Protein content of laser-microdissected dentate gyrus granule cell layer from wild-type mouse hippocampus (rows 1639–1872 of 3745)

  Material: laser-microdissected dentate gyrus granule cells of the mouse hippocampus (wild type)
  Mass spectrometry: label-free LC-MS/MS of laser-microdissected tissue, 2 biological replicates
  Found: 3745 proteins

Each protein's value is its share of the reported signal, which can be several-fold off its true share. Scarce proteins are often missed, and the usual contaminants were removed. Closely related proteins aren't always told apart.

| rank | gene name | name | share (ppm) | found in |
| --- | --- | --- | --- | --- |
| 1639 | Prkacb | cAMP-dependent protein kinase catalytic subunit beta | 87 | 2/2 |
| 1640 | Cdc42bpb | Serine/threonine-protein kinase MRCK beta | 87 | 2/2 |
| 1641 | Gga3 | ADP-ribosylation factor-binding protein GGA3 | 87 | 2/2 |
| 1642 | Iars1 | Isoleucine--tRNA ligase, cytoplasmic | 87 | 2/2 |
| 1643 | Wasl | Actin nucleation-promoting factor WASL | 87 | 2/2 |
| 1644 | Rnh1 | Ribonuclease inhibitor | 87 | 2/2 |
| 1645 | Ptbp3 | Polypyrimidine tract-binding protein 3 | 87 | 2/2 |
| 1646 | Armc6 | Armadillo repeat-containing protein 6 | 87 | 2/2 |
| 1647 | Ppp1r2 | Protein phosphatase inhibitor 2 | 86 | 2/2 |
| 1648 | Iqsec1 | IQ motif and SEC7 domain-containing protein 1 | 86 | 2/2 |
| 1649 | Ap1g1 | AP-1 complex subunit gamma-1 | 86 | 2/2 |
| 1650 | Ass1 | Argininosuccinate synthase | 86 | 2/2 |
| 1651 | Git1 | ARF GTPase-activating protein GIT1 | 86 | 2/2 |
| 1652 | Septin2 | Septin-2 | 86 | 2/2 |
| 1653 | Tppp3 | Tubulin polymerization-promoting protein family member 3 | 86 | 2/2 |
| 1654 | Pak2 | Serine/threonine-protein kinase PAK 2 | 86 | 2/2 |
| 1655 | Acsl1 | Long-chain-fatty-acid--CoA ligase 1 | 86 | 2/2 |
| 1656 | Tomm22 | Mitochondrial import receptor subunit TOM22 homolog | 85 | 2/2 |
| 1657 | Pclo | Protein piccolo | 85 | 2/2 |
| 1658 | Kif21a | Kinesin-like protein KIF21A | 85 | 2/2 |
| 1659 | Chtop | Chromatin target of PRMT1 protein | 85 | 2/2 |
| 1660 | Ermp1 | Endoplasmic reticulum metallopeptidase 1 | 85 | 2/2 |
| 1661 | Mesd | LRP chaperone MESD | 85 | 2/2 |
| 1662 | Gcn1 | Stalled ribosome sensor GCN1 | 85 | 2/2 |
| 1663 | Cdh2 | Cadherin-2 | 85 | 2/2 |
| 1664 | Paics | Bifunctional phosphoribosylaminoimidazole carboxylase/phosphoribosylaminoimidazole succinocarboxamide synthetase | 85 | 2/2 |
| 1665 | Cst3 | Cystatin-C | 85 | 2/2 |
| 1666 | Elmo2 | Engulfment and cell motility protein 2 | 85 | 2/2 |
| 1667 | Reep2 | Receptor expression-enhancing protein 2 | 85 | 2/2 |
| 1668 | Ptpn5 | Tyrosine-protein phosphatase non-receptor type 5 | 85 | 2/2 |
| 1669 | Phf24 | PHD finger protein 24 | 85 | 2/2 |
| 1670 | Aldh1l1 | Cytosolic 10-formyltetrahydrofolate dehydrogenase | 85 | 2/2 |
| 1671 | Ezr | Ezrin | 84 | 2/2 |
| 1672 | Tbcb | Tubulin-folding cofactor B | 84 | 2/2 |
| 1673 | Sparcl1 | SPARC-like protein 1 | 84 | 2/2 |
| 1674 | Bcat1 | Branched-chain-amino-acid aminotransferase, cytosolic | 84 | 2/2 |
| 1675 | Gmpr | GMP reductase 1 | 84 | 2/2 |
| 1676 | Pgam2 | Phosphoglycerate mutase 2 | 84 | 2/2 |
| 1677 | C1ql3 | Complement C1q-like protein 3 | 84 | 2/2 |
| 1678 | Cars1 | Cysteine--tRNA ligase, cytoplasmic | 84 | 2/2 |
| 1679 | Ppp1r21 | Protein phosphatase 1 regulatory subunit 21 | 84 | 2/2 |
| 1680 | Them4 | Acyl-coenzyme A thioesterase THEM4 | 83 | 2/2 |
| 1681 | Acad9 | Complex I assembly factor ACAD9, mitochondrial | 83 | 2/2 |
| 1682 | Gak | Cyclin-G-associated kinase | 83 | 2/2 |
| 1683 | Uggt1 | UDP-glucose:glycoprotein glucosyltransferase 1 | 83 | 2/2 |
| 1684 | Coro2b | Coronin-2B | 83 | 2/2 |
| 1685 | Prox1 | Prospero homeobox protein 1 | 83 | 2/2 |
| 1686 | Picalm | Phosphatidylinositol-binding clathrin assembly protein | 83 | 2/2 |
| 1687 | Rpl32 | Large ribosomal subunit protein eL32 | 83 | 2/2 |
| 1688 | Cnksr2 | Connector enhancer of kinase suppressor of ras 2 | 83 | 2/2 |
| 1689 | Vta1 | Vacuolar protein sorting-associated protein VTA1 homolog | 83 | 2/2 |
| 1690 | Mapre1 | Microtubule-associated protein RP/EB family member 1 | 83 | 2/2 |
| 1691 | Grpel1 | GrpE protein homolog 1, mitochondrial | 83 | 2/2 |
| 1692 | Oplah | 5-oxoprolinase | 83 | 2/2 |
| 1693 | Pacs1 | Phosphofurin acidic cluster sorting protein 1 | 83 | 2/2 |
| 1694 | Acsf2 | Medium-chain acyl-CoA ligase ACSF2, mitochondrial | 82 | 2/2 |
| 1695 | Igf2r | Cation-independent mannose-6-phosphate receptor | 82 | 2/2 |
| 1696 | Pcyox1 | Prenylcysteine oxidase 1 | 82 | 2/2 |
| 1697 | Rad23a | UV excision repair protein RAD23 homolog A | 82 | 2/2 |
| 1698 | Me3 | NADP-dependent malic enzyme, mitochondrial | 82 | 2/2 |
| 1699 | Psmd9 | 26S proteasome non-ATPase regulatory subunit 9 | 82 | 2/2 |
| 1700 | Abhd11 | sn-1-specific diacylglycerol lipase ABHD11 | 82 | 2/2 |
| 1701 | Habp4 | Intracellular hyaluronan-binding protein 4 | 82 | 2/2 |
| 1702 | Atcay | Caytaxin | 82 | 2/2 |
| 1703 | Hectd3 | E3 ubiquitin-protein ligase HECTD3 | 82 | 2/2 |
| 1704 | Pgrmc2 | Membrane-associated progesterone receptor component 2 | 82 | 2/2 |
| 1705 | Rph3a | Rabphilin-3A | 82 | 2/2 |
| 1706 | Srp68 | Signal recognition particle subunit SRP68 | 82 | 2/2 |
| 1707 | Tp53bp1 | TP53-binding protein 1 | 81 | 2/2 |
| 1708 | Clip1 | CAP-Gly domain-containing linker protein 1 | 81 | 2/2 |
| 1709 | Pum1 | Pumilio homolog 1 | 81 | 2/2 |
| 1710 | Cd200 | OX-2 membrane glycoprotein | 81 | 2/2 |
| 1711 | Serpina1a | Alpha-1-antitrypsin 1-1 | 81 | 2/2 |
| 1712 | Pfdn1 | Prefoldin subunit 1 | 81 | 2/2 |
| 1713 | Ppp2r5e | Serine/threonine-protein phosphatase 2A 56 kDa regulatory subunit epsilon isoform | 81 | 2/2 |
| 1714 | Cyth2 | Cytohesin-2 | 81 | 2/2 |
| 1715 | Sgip1 | SH3-containing GRB2-like protein 3-interacting protein 1 | 81 | 2/2 |
| 1716 | Ephx2 | Bifunctional epoxide hydrolase 2 | 81 | 2/2 |
| 1717 | Dync1i2 | Cytoplasmic dynein 1 intermediate chain 2 | 80 | 2/2 |
| 1718 | Hmgn5 | High mobility group nucleosome-binding domain-containing protein 5 | 80 | 2/2 |
| 1719 | Clybl | Citramalyl-CoA lyase, mitochondrial | 80 | 2/2 |
| 1720 | Asah1 | Acid ceramidase | 80 | 2/2 |
| 1721 | Aco1 | Cytoplasmic aconitate hydratase | 80 | 2/2 |
| 1722 | Slc7a14 | Solute carrier family 7 member 14 | 80 | 2/2 |
| 1723 | Adam22 | Disintegrin and metalloproteinase domain-containing protein 22 | 80 | 2/2 |
| 1724 | Clint1 | Clathrin interactor 1 | 80 | 2/2 |
| 1725 | Twf2 | Twinfilin-2 | 80 | 2/2 |
| 1726 | Ppfia3 | Liprin-alpha-3 | 80 | 2/2 |
| 1727 | Dnaja4 | DnaJ homolog subfamily A member 4 | 80 | 2/2 |
| 1728 | Hapln1 | Hyaluronan and proteoglycan link protein 1 | 80 | 2/2 |
| 1729 | Exog | Nuclease EXOG, mitochondrial | 80 | 2/2 |
| 1730 | Slc8a1 | Sodium/calcium exchanger 1 | 80 | 2/2 |
| 1731 | Fmr1 | Fragile X messenger ribonucleoprotein 1 | 80 | 2/2 |
| 1732 | Sin3a | Paired amphipathic helix protein Sin3a | 80 | 2/2 |
| 1733 | Pmpca | Mitochondrial-processing peptidase subunit alpha | 80 | 2/2 |
| 1734 | Stxbp5 | Syntaxin-binding protein 5 | 79 | 2/2 |
| 1735 | Vps4a | Vacuolar protein sorting-associated protein 4A | 79 | 2/2 |
| 1736 | Bles03 | UPF0696 protein C11orf68 homolog | 79 | 2/2 |
| 1737 | Mthfd1 | C-1-tetrahydrofolate synthase, cytoplasmic | 79 | 2/2 |
| 1738 | Ncbp1 | Nuclear cap-binding protein subunit 1 | 79 | 2/2 |
| 1739 | Gja1 | Gap junction alpha-1 protein | 79 | 2/2 |
| 1740 | Dcaf7 | DDB1- and CUL4-associated factor 7 | 79 | 2/2 |
| 1741 | Nomo1 | BOS complex subunit NOMO1 | 79 | 2/2 |
| 1742 | Mat2b | Methionine adenosyltransferase 2 subunit beta | 79 | 2/2 |
| 1743 | Arf4 | ADP-ribosylation factor 4 | 79 | 2/2 |
| 1744 | Polr2i | DNA-directed RNA polymerase II subunit RPB9 | 79 | 2/2 |
| 1745 | Atp2b4 | Plasma membrane calcium-transporting ATPase 4 | 79 | 2/2 |
| 1746 | Bcas2 | Pre-mRNA-splicing factor SPF27 | 79 | 2/2 |
| 1747 | Acsbg1 | Long-chain-fatty-acid--CoA ligase ACSBG1 | 79 | 2/2 |
| 1748 | Pals2 | Protein PALS2 | 79 | 2/2 |
| 1749 | Homer1 | Homer protein homolog 1 | 78 | 2/2 |
| 1750 | Chmp4b | Charged multivesicular body protein 4b | 78 | 2/2 |
| 1751 | Lancl2 | LanC-like protein 2 | 78 | 2/2 |
| 1752 | Ciapin1 | Anamorsin | 78 | 2/2 |
| 1753 | Mtnd5 | NADH-ubiquinone oxidoreductase chain 5 | 78 | 2/2 |
| 1754 | Gripap1 | GRIP1-associated protein 1 | 78 | 2/2 |
| 1755 | Dock4 | Dedicator of cytokinesis protein 4 | 78 | 2/2 |
| 1756 | Zc3h18 | Zinc finger CCCH domain-containing protein 18 | 78 | 2/2 |
| 1757 | Diaph2 | Protein diaphanous homolog 2 | 78 | 2/2 |
| 1758 | Arhgef9 | Rho guanine nucleotide exchange factor 9 | 78 | 2/2 |
| 1759 | Me2 | NAD-dependent malic enzyme, mitochondrial | 78 | 2/2 |
| 1760 | Septin9 | Septin-9 | 78 | 2/2 |
| 1761 | Dnajc7 | DnaJ homolog subfamily C member 7 | 78 | 2/2 |
| 1762 | Dusp18 | Dual specificity protein phosphatase 18 | 78 | 1/2 |
| 1763 | Nup160 | Nuclear pore complex protein Nup160 | 77 | 2/2 |
| 1764 | App | Amyloid-beta precursor protein | 77 | 2/2 |
| 1765 | Cwc15 | Spliceosome-associated protein CWC15 homolog | 77 | 2/2 |
| 1766 | Cfdp1 | Craniofacial development protein 1 | 77 | 2/2 |
| 1767 | Pam | Peptidyl-glycine alpha-amidating monooxygenase | 77 | 2/2 |
| 1768 | Rpa3 | Replication protein A 14 kDa subunit | 77 | 2/2 |
| 1769 | Ttc19 | Tetratricopeptide repeat protein 19, mitochondrial | 77 | 1/2 |
| 1770 | Ctnnbl1 | Beta-catenin-like protein 1 | 77 | 2/2 |
| 1771 | Cfl2 | Cofilin-2 | 77 | 2/2 |
| 1772 | Czib | CXXC motif containing zinc binding protein | 77 | 2/2 |
| 1773 | Cacnb4 | Voltage-dependent L-type calcium channel subunit beta-4 | 77 | 2/2 |
| 1774 | Epn2 | Epsin-2 | 77 | 2/2 |
| 1775 | Cnot9 | CCR4-NOT transcription complex subunit 9 | 77 | 2/2 |
| 1776 | Adprh | ADP-ribosylhydrolase ARH1 | 77 | 2/2 |
| 1777 | Wdr47 | WD repeat-containing protein 47 | 77 | 2/2 |
| 1778 | Chgb | Secretogranin-1 | 77 | 2/2 |
| 1779 | Usp9x | Ubiquitin carboxyl-terminal hydrolase 9X | 77 | 2/2 |
| 1780 | Bcl2l13 | Bcl-2-like protein 13 | 77 | 2/2 |
| 1781 | Kpna4 | Importin subunit alpha-3 | 76 | 2/2 |
| 1782 | Grm3 | Metabotropic glutamate receptor 3 | 76 | 2/2 |
| 1783 | Nisch | Nischarin | 76 | 2/2 |
| 1784 | Mtx2 | Metaxin-2 | 76 | 2/2 |
| 1785 | Zpr1 | Zinc finger protein ZPR1 | 76 | 2/2 |
| 1786 | Nup58 | Nucleoporin p58/p45 | 76 | 2/2 |
| 1787 | Mars1 | Methionine--tRNA ligase, cytoplasmic | 76 | 2/2 |
| 1788 | Ube2e2 | Ubiquitin-conjugating enzyme E2 E2 | 75 | 2/2 |
| 1789 | Cask | Peripheral plasma membrane protein CASK | 75 | 2/2 |
| 1790 | Agap2 | Arf-GAP with GTPase, ANK repeat and PH domain-containing protein 2 | 75 | 2/2 |
| 1791 | Tnpo2 | Transportin-2 | 75 | 2/2 |
| 1792 | Ube2k | Ubiquitin-conjugating enzyme E2 K | 75 | 2/2 |
| 1793 | Apmap | Adipocyte plasma membrane-associated protein | 75 | 2/2 |
| 1794 | Isoc1 | Isochorismatase domain-containing protein 1 | 75 | 2/2 |
| 1795 | Cd2bp2 | CD2 antigen cytoplasmic tail-binding protein 2 | 75 | 2/2 |
| 1796 | Rimoc1 | RAB7A-interacting MON1-CCZ1 complex subunit 1 | 75 | 2/2 |
| 1797 | Anks1b | Ankyrin repeat and sterile alpha motif domain-containing protein 1B | 75 | 2/2 |
| 1798 | Setd7 | Histone-lysine N-methyltransferase SETD7 | 75 | 2/2 |
| 1799 | Ermn | Ermin | 74 | 2/2 |
| 1800 | Emd | Emerin | 74 | 2/2 |
| 1801 | Rpl36 | Large ribosomal subunit protein eL36 | 74 | 2/2 |
| 1802 | Wdr44 | WD repeat-containing protein 44 | 74 | 2/2 |
| 1803 | Cstf1 | Cleavage stimulation factor subunit 1 | 74 | 2/2 |
| 1804 | Rcn1 | Reticulocalbin-1 | 74 | 2/2 |
| 1805 | Cdo1 | Cysteine dioxygenase type 1 | 74 | 1/2 |
| 1806 | Kpna3 | Importin subunit alpha-4 | 74 | 2/2 |
| 1807 | Rab3b | Ras-related protein Rab-3B | 74 | 2/2 |
| 1808 | Sar1b | Small COPII coat GTPase SAR1B | 74 | 2/2 |
| 1809 | Tmem109 | Voltage-gated monoatomic cation channel TMEM109 | 73 | 1/2 |
| 1810 | Timm29 | Mitochondrial import inner membrane translocase subunit Tim29 | 73 | 2/2 |
| 1811 | Glyr1 | Cytokine-like nuclear factor N-PAC | 73 | 2/2 |
| 1812 | Map7d1 | MAP7 domain-containing protein 1 | 73 | 2/2 |
| 1813 | Aip | AH receptor-interacting protein | 73 | 2/2 |
| 1814 | Thoc1 | THO complex subunit 1 | 73 | 2/2 |
| 1815 | Gatd1 | Glutamine amidotransferase-like class 1 domain-containing protein 1 | 73 | 2/2 |
| 1816 | Ppp1ca | Serine/threonine-protein phosphatase PP1-alpha catalytic subunit | 73 | 1/2 |
| 1817 | Dgkg | Diacylglycerol kinase gamma | 73 | 2/2 |
| 1818 | Rwdd1 | RWD domain-containing protein 1 | 73 | 2/2 |
| 1819 | Itpr1 | Inositol 1,4,5-trisphosphate-gated calcium channel ITPR1 | 73 | 2/2 |
| 1820 | Dnajc11 | DnaJ homolog subfamily C member 11 | 72 | 2/2 |
| 1821 | Lrrc1 | Leucine-rich repeat-containing protein 1 | 72 | 2/2 |
| 1822 | Lin7a | Protein lin-7 homolog A | 72 | 2/2 |
| 1823 | Opa3 | Optic atrophy 3 protein homolog | 72 | 2/2 |
| 1824 | Swi5 | DNA repair protein SWI5 homolog | 72 | 2/2 |
| 1825 | Slc30a3 | Probable proton-coupled zinc antiporter SLC30A3 | 72 | 2/2 |
| 1826 | Lars1 | Leucine--tRNA ligase, cytoplasmic | 72 | 2/2 |
| 1827 | Cpne7 | Copine-7 | 72 | 2/2 |
| 1828 | Kpna1 | Importin subunit alpha-5 | 72 | 2/2 |
| 1829 | Atic | Bifunctional purine biosynthesis protein ATIC | 72 | 2/2 |
| 1830 | Nadk2 | NAD kinase 2, mitochondrial | 72 | 2/2 |
| 1831 | Ttyh1 | Protein tweety homolog 1 | 71 | 2/2 |
| 1832 | Snap29 | Synaptosomal-associated protein 29 | 71 | 2/2 |
| 1833 | Rb1cc1 | RB1-inducible coiled-coil protein 1 | 71 | 1/2 |
| 1834 | Iars2 | Isoleucine--tRNA ligase, mitochondrial | 71 | 2/2 |
| 1835 | Carm1 | Histone-arginine methyltransferase CARM1 | 71 | 2/2 |
| 1836 | Ngef | Ephexin-1 | 71 | 2/2 |
| 1837 | Myh14 | Myosin-14 | 71 | 2/2 |
| 1838 | Selenom | Selenoprotein M | 71 | 2/2 |
| 1839 | Eri3 | ERI1 exoribonuclease 3 | 71 | 2/2 |
| 1840 | Serpina1d | Alpha-1-antitrypsin 1-4 | 71 | 2/2 |
| 1841 | Agfg1 | Arf-GAP domain and FG repeat-containing protein 1 | 71 | 2/2 |
| 1842 | Manf | Mesencephalic astrocyte-derived neurotrophic factor | 71 | 2/2 |
| 1843 | Fbxl16 | F-box/LRR-repeat protein 16 | 71 | 2/2 |
| 1844 | Cspg5 | Chondroitin sulfate proteoglycan 5 | 70 | 2/2 |
| 1845 | Isoc2a | Isochorismatase domain-containing protein 2A | 70 | 2/2 |
| 1846 | Cpne4 | Copine-4 | 70 | 2/2 |
| 1847 | Ppih | Peptidyl-prolyl cis-trans isomerase H | 70 | 2/2 |
| 1848 | Uqcrh | Cytochrome b-c1 complex subunit 6, mitochondrial | 70 | 2/2 |
| 1849 | Ist1 | IST1 homolog | 70 | 2/2 |
| 1850 | Btf3 | Transcription factor BTF3 | 70 | 2/2 |
| 1851 | Ppil1 | Peptidyl-prolyl cis-trans isomerase-like 1 | 70 | 2/2 |
| 1852 | Vgf | Neurosecretory protein VGF | 70 | 2/2 |
| 1853 | Ap3s1 | AP-3 complex subunit sigma-1 | 70 | 2/2 |
| 1854 | Lamtor1 | Ragulator complex protein LAMTOR1 | 70 | 2/2 |
| 1855 | Gabarapl2 | Gamma-aminobutyric acid receptor-associated protein-like 2 | 70 | 2/2 |
| 1856 | Setd3 | Actin-histidine N-methyltransferase | 70 | 2/2 |
| 1857 | Cdv3 | Protein CDV3 | 70 | 2/2 |
| 1858 | Ss18l1 | Calcium-responsive transactivator | 70 | 2/2 |
| 1859 | Polr2e | DNA-directed RNA polymerases I, II, and III subunit RPABC1 | 70 | 2/2 |
| 1860 | Dtna | Dystrobrevin alpha | 70 | 2/2 |
| 1861 | Ube3a | Ubiquitin-protein ligase E3A | 69 | 2/2 |
| 1862 | Gdpd1 | Lysophospholipase D GDPD1 | 69 | 2/2 |
| 1863 | Crip2 | Cysteine-rich protein 2 | 69 | 2/2 |
| 1864 | Itpka | Inositol-trisphosphate 3-kinase A | 69 | 2/2 |
| 1865 | Acaa1a/Acaa1b | 3-ketoacyl-CoA thiolase A, peroxisomal | 69 | 2/2 |
| 1866 | Daam2 | Disheveled-associated activator of morphogenesis 2 | 69 | 2/2 |
| 1867 | Itsn1 | Intersectin-1 | 69 | 2/2 |
| 1868 | Cdc42 | Cell division control protein 42 homolog | 69 | 2/2 |
| 1869 | Sh3gl3 | Endophilin-A3 | 69 | 2/2 |
| 1870 | Necab2 | N-terminal EF-hand calcium-binding protein 2 | 69 | 2/2 |
| 1871 | Inpp4a | Inositol polyphosphate-4-phosphatase type I A | 69 | 2/2 |
| 1872 | Mgst3 | Glutathione S-transferase 3, mitochondrial | 69 | 2/2 |